== Proteins co-purifying with YFP-PML bodies versus control pull-downs in arsenic-treated human U2OS cells (rows 1–199 of 398) ==

Arsenic binds PML directly and drives its SUMOylation, ubiquitination and proteasomal degradation, the basis of arsenic therapy for acute promyelocytic leukaemia. Here, PML-knockout U2OS cells re-expressing YFP-tagged PML isoform V and wild-type U2OS cells were both exposed to 1 µM arsenic for 2 hours. PML bodies were then captured from nuclear extracts with anti-GFP nanobody beads, with the wild-type purifications serving as a nonspecific-binding control.

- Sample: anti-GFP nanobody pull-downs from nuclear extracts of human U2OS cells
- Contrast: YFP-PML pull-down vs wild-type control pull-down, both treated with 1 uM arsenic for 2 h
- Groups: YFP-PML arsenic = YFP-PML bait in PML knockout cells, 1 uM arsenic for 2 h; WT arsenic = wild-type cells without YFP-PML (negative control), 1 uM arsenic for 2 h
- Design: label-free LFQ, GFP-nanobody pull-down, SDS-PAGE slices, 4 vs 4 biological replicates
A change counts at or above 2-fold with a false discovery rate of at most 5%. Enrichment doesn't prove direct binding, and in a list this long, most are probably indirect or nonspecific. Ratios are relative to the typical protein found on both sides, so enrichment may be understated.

Of 1960 proteins tested, 398 were enriched.

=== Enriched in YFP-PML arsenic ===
symbol	protein	fold	replicates_agreeing
SETX	Probable helicase senataxin	820×	4/4
RPS11	Small ribosomal subunit protein uS17	420×	4/4
PML	Protein PML	230×	4/4
PIAS3	E3 SUMO-protein ligase PIAS3	220×	4/4
SUMO2_Fragment_2_SUMO2		86×	4/4
GCN1	Stalled ribosome sensor GCN1	83×	4/4
PIAS1	E3 SUMO-protein ligase PIAS1	45×	4/4
SUMO3_Fragment_3_SUMO2		45×	4/4
RPS7	Small ribosomal subunit protein eS7	43×	4/4
ERCC4	DNA repair endonuclease XPF	37×	4/4
ZMYM2	Zinc finger MYM-type protein 2	35×	4/4
RNF216	E3 ubiquitin-protein ligase RNF216	25×	4/4
RPS9	Small ribosomal subunit protein uS4	25×	4/4
PIAS2	E3 SUMO-protein ligase PIAS2	23×	4/4
HSPD1	60 kDa heat shock protein, mitochondrial	22×	4/4
RNF213	E3 ubiquitin-protein ligase RNF213	21×	4/4
SUMO1	Small ubiquitin-related modifier 1	19×	4/4
MDN1	Midasin	17×	4/4
MORC3	MORC family CW-type zinc finger protein 3	17×	4/4
PFKL	ATP-dependent 6-phosphofructokinase, liver type	17×	4/4
IPO5	Importin-5	17×	4/4
PPP2R1A	Serine/threonine-protein phosphatase 2A 65 kDa regulatory subunit A alpha isoform	15×	4/4
LPCAT3	Lysophospholipid acyltransferase 5	15×	4/4
PELP1	Proline-, glutamic acid- and leucine-rich protein 1	12×	4/4
RSL1D1	Ribosomal L1 domain-containing protein 1	12×	4/4
ZC3HAV1L	Zinc finger CCCH-type antiviral protein 1-like	12×	4/4
LPCAT1	Lysophosphatidylcholine acyltransferase 1	12×	4/4
SENP1	Sentrin-specific protease 1	11×	4/4
RPL7A	Large ribosomal subunit protein eL8	11×	4/4
ZNF451	E3 SUMO-protein ligase ZNF451	10×	4/4
PIAS4	E3 SUMO-protein ligase PIAS4	9.9×	4/4
PLCD3	1-phosphatidylinositol 4,5-bisphosphate phosphodiesterase delta-3	9.7×	4/4
TUBB6	Tubulin beta-6 chain	9×	4/4
H1-4/H1-3	Histone H1.4	8.7×	4/4
INTS1	Integrator complex subunit 1	8.5×	4/4
RPS6	Small ribosomal subunit protein eS6	8.4×	4/4
NOLC1	Nucleolar and coiled-body phosphoprotein 1	8.3×	4/4
LONP1	Lon protease homolog, mitochondrial	8.3×	4/4
RAD50	DNA repair protein RAD50	8.1×	4/4
TRIM22	E3 ubiquitin-protein ligase TRIM22	8×	4/4
PARP12	Protein mono-ADP-ribosyltransferase PARP12	8×	4/4
GAPDH	Glyceraldehyde-3-phosphate dehydrogenase	7.9×	4/4
SLX4	Structure-specific endonuclease subunit SLX4	7.8×	4/4
MAGED2	Melanoma-associated antigen D2	7.8×	4/4
RPL18A	Large ribosomal subunit protein eL20	7.5×	4/4
PKP2	Plakophilin-2	7.5×	4/4
RECQL	ATP-dependent DNA helicase Q1	7.4×	4/4
UBR5	E3 ubiquitin-protein ligase UBR5	7.4×	4/4
PSMD2	26S proteasome non-ATPase regulatory subunit 2	7.4×	4/4
NOL9	Polynucleotide 5'-hydroxyl-kinase NOL9	6.9×	4/4
VCP	Transitional endoplasmic reticulum ATPase	6.9×	4/4
LAS1L	Ribosomal biogenesis protein LAS1L	6.8×	4/4
SENP2	Sentrin-specific protease 2	6.5×	4/4
MYO6	Unconventional myosin-VI	6.3×	4/4
RPL15	Large ribosomal subunit protein eL15	5.9×	4/4
RPS2	Small ribosomal subunit protein uS5	5.9×	4/4
CHTF18	Chromosome transmission fidelity protein 18 homolog	5.8×	4/4
SLC25A24	Mitochondrial adenyl nucleotide antiporter SLC25A24	5.7×	4/4
MACROH2A1	Core histone macro-H2A.1	5.6×	4/4
RPL18	Large ribosomal subunit protein eL18	5.5×	4/4
MYO1D	Unconventional myosin-Id	5.3×	4/4
DNAJB2	DnaJ homolog subfamily B member 2	5.3×	4/4
MYBBP1A	Myb-binding protein 1A	5.3×	4/4
RPL11	Large ribosomal subunit protein uL5	5.1×	4/4
TEX10	Testis-expressed protein 10	5.1×	4/4
SENP3	Sentrin-specific protease 3	5.1×	4/4
ARMCX1	Armadillo repeat-containing X-linked protein 1	5.1×	4/4
RPL4	Large ribosomal subunit protein uL4	5×	4/4
THOC2	THO complex subunit 2	5×	4/4
RPL13	Large ribosomal subunit protein eL13	5×	4/4
RPL7	Large ribosomal subunit protein uL30	4.9×	4/4
MLH1	DNA mismatch repair protein Mlh1	4.9×	4/4
MED16	Mediator of RNA polymerase II transcription subunit 16	4.8×	4/4
EEF2	Elongation factor 2	4.8×	4/4
LDHB	L-lactate dehydrogenase B chain	4.7×	4/4
URB2	Unhealthy ribosome biogenesis protein 2 homolog	4.7×	4/4
MYL12A/MYL12B	Myosin regulatory light chain 12A	4.6×	4/4
TRIM21	E3 ubiquitin-protein ligase TRIM21	4.5×	4/4
FASN	Fatty acid synthase	4.5×	4/4
SLC25A5	ADP/ATP translocase 2	4.5×	4/4
PTRH2	Peptidyl-tRNA hydrolase 2, mitochondrial	4.5×	4/4
FDFT1	Squalene synthase	4.4×	4/4
ANAPC7	Anaphase-promoting complex subunit 7	4.4×	4/4
NOP2	28S rRNA (cytosine(4447)-C(5))-methyltransferase	4.4×	4/4
CTPS1	CTP synthase 1	4.3×	4/4
CDC27	Cell division cycle protein 27 homolog	4.3×	4/4
RPS27A	Ubiquitin-ribosomal protein eS31 fusion protein	4.3×	4/4
RPL8	Large ribosomal subunit protein uL2	4.3×	4/4
RPL13A	Large ribosomal subunit protein uL13	4.2×	4/4
RPL19	Large ribosomal subunit protein eL19	4.2×	4/4
FAF2	FAS-associated factor 2	4.1×	4/4
FHL2	Four and a half LIM domains protein 2	4.1×	4/4
EHD1	EH domain-containing protein 1	4.1×	4/4
PXN	Paxillin	4.1×	4/4
RRP12	RRP12-like protein	4×	4/4
SYMPK	Symplekin	4×	4/4
MACROH2A2	Core histone macro-H2A.2	4×	4/4
COPG1	Coatomer subunit gamma-1	4×	4/4
TUBB3	Tubulin beta-3 chain	4×	4/4
RBM8A	RNA-binding protein 8A	4×	4/4
PARP9	Protein mono-ADP-ribosyltransferase PARP9	4×	4/4
ARMCX2	Armadillo repeat-containing X-linked protein 2	3.9×	4/4
CDC16	Cell division cycle protein 16 homolog	3.9×	4/4
LDHA	L-lactate dehydrogenase A chain	3.9×	4/4
ACSL4	Long-chain-fatty-acid--CoA ligase 4	3.9×	4/4
NCL	Nucleolin	3.9×	4/4
MCM2	DNA replication licensing factor MCM2	3.9×	4/4
RPL3	Large ribosomal subunit protein uL3	3.8×	4/4
EIF3L	Eukaryotic translation initiation factor 3 subunit L	3.8×	4/4
PC	Pyruvate carboxylase, mitochondrial	3.8×	4/4
CAPN1	Calpain-1 catalytic subunit	3.8×	4/4
WFS1	Wolframin	3.8×	4/4
RPN2	Dolichyl-diphosphooligosaccharide--protein glycosyltransferase subunit 2	3.8×	4/4
MRE11	Double-strand break repair protein MRE11	3.7×	4/4
RPL6	Large ribosomal subunit protein eL6	3.7×	4/4
PSMC4	26S proteasome regulatory subunit 6B	3.7×	4/4
SAP18	Histone deacetylase complex subunit SAP18	3.6×	4/4
STAG2	Cohesin subunit SA-2	3.6×	4/4
MARS1	Methionine--tRNA ligase, cytoplasmic	3.6×	4/4
MDH1	Malate dehydrogenase, cytoplasmic	3.6×	4/4
EZHIP	EZH inhibitory protein	3.6×	4/4
PHGDH	D-3-phosphoglycerate dehydrogenase	3.6×	4/4
CCT6A	T-complex protein 1 subunit zeta	3.6×	4/4
DNMT3A	DNA (cytosine-5)-methyltransferase 3A	3.6×	4/4
RNF111	E3 ubiquitin-protein ligase Arkadia	3.6×	4/4
KDM3B	Lysine-specific demethylase 3B	3.5×	4/4
MSH6	DNA mismatch repair protein Msh6	3.5×	4/4
STT3B	Dolichyl-diphosphooligosaccharide--protein glycosyltransferase subunit STT3B	3.5×	4/4
RASA4/RASA4B	Ras GTPase-activating protein 4	3.5×	4/4
PSMD7	26S proteasome non-ATPase regulatory subunit 7	3.4×	4/4
ZNF512	Zinc finger protein 512	3.4×	4/4
INTS6	Integrator complex subunit 6	3.4×	4/4
NUP93	Nuclear pore complex protein Nup93	3.4×	4/4
NAT10	RNA cytidine acetyltransferase	3.4×	4/4
HEATR1	HEAT repeat-containing protein 1	3.3×	4/4
FSCN1	Fascin	3.3×	4/4
TRIM33	E3 ubiquitin-protein ligase TRIM33	3.3×	4/4
TRAP1	Heat shock protein 75 kDa, mitochondrial	3.3×	4/4
CCT3	T-complex protein 1 subunit gamma	3.3×	4/4
ABCF2	ATP-binding cassette sub-family F member 2	3.3×	4/4
GTF3C1	General transcription factor 3C polypeptide 1	3.3×	4/4
SLC25A4	ADP/ATP translocase 1	3.3×	4/4
TFRC	Transferrin receptor protein 1	3.3×	4/4

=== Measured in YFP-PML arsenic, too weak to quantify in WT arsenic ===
gene	name	replicates_detected
SQSTM1	Sequestosome-1	4/4
PML_Fragment_100_SUMO2		4/4
SIMC1	SUMO-interacting motif-containing protein 1	4/4
CFL1	Cofilin-1	4/4
RAD54L2	Helicase ARIP4	4/4
TAP1	Antigen peptide transporter 1	4/4
PML_Fragment_100_SUMO1		4/4
WRNIP1	ATPase WRNIP1	4/4
RPLP1	Large ribosomal subunit protein P1	4/4
RPL26/RPL26L1	Large ribosomal subunit protein uL24	4/4
DERL1	Derlin-1	4/4
HM13	Signal peptide peptidase	4/4
ZBTB25	Zinc finger and BTB domain-containing protein 25	4/4
PSMD12	26S proteasome non-ATPase regulatory subunit 12	4/4
TAP2	Antigen peptide transporter 2	4/4
ATP6V1H	V-type proton ATPase subunit H	4/4
HIPK1	Homeodomain-interacting protein kinase 1	4/4
STK39	STE20/SPS1-related proline-alanine-rich protein kinase	4/4
MED24	Mediator of RNA polymerase II transcription subunit 24	4/4
ZBTB33	Transcriptional regulator Kaiso	4/4
PYGL	Glycogen phosphorylase, liver form	4/4
PTPMT1	Phosphatidylglycerophosphatase and protein-tyrosine phosphatase 1	4/4
OAS3	2'-5'-oligoadenylate synthase 3	4/4
ZMYM5	Zinc finger MYM-type protein 5	4/4
INTS14	Integrator complex subunit 14	4/4
DPYSL2	Dihydropyrimidinase-related protein 2	4/4
BAG3	BAG family molecular chaperone regulator 3	4/4
CDK18	Cyclin-dependent kinase 18	4/4
CSE1L	Exportin-2	4/4
H1-2	Histone H1.2	4/4
ITPR2	Inositol 1,4,5-trisphosphate-gated calcium channel ITPR2	4/4
CDC23	Cell division cycle protein 23 homolog	4/4
SBNO2/SBNO1	Protein strawberry notch homolog 2	4/4
ABCF3	ATP-binding cassette sub-family F member 3	4/4
SLC67A1	Solute carrier family 67 member A1	4/4
SFXN2	Sideroflexin-2	4/4
PKP3	Plakophilin-3	4/4
IPO7	Importin-7	4/4
STOM	Stomatin	4/4
ZNF106	Zinc finger protein 106	4/4
HUWE1	E3 ubiquitin-protein ligase HUWE1	4/4
CAPN2	Calpain-2 catalytic subunit	4/4
AASS	Alpha-aminoadipic semialdehyde synthase, mitochondrial	4/4
ATM	Serine-protein kinase ATM	4/4
DDX19A/DDX19B	ATP-dependent RNA helicase DDX19A	4/4
BAIAP2L1	BAR/IMD domain-containing adapter protein 2-like 1	4/4
AP3D1	AP-3 complex subunit delta-1	4/4
PMS2	Mismatch repair endonuclease PMS2	4/4
MMS19	MMS19 nucleotide excision repair protein homolog	4/4
SPATS2L	SPATS2-like protein	4/4
SUCLG2	Succinate--CoA ligase [GDP-forming] subunit beta, mitochondrial	4/4
TRIM24	Transcription intermediary factor 1-alpha	4/4
UGP2	UTP--glucose-1-phosphate uridylyltransferase	4/4
PCCB	Propionyl-CoA carboxylase beta chain, mitochondrial	4/4
ZNF598	E3 ubiquitin-protein ligase ZNF598	4/4
NCAPG	Condensin complex subunit 3	4/4

Senataxin (SETX), PML, PIAS1, PIAS2 and PIAS3, SUMO1 and SUMO2/3 peptides, and the SUMO protease SENP1 are strongly enriched with the bait, consistent with arsenic-induced SUMOylation of PML bodies. The autophagy receptor SQSTM1 and SUMO1-modified PML peptides were detected only with the bait. Ribosomal proteins and some cytoplasmic and membrane proteins also co-purify and are more likely nonspecific passengers than body components.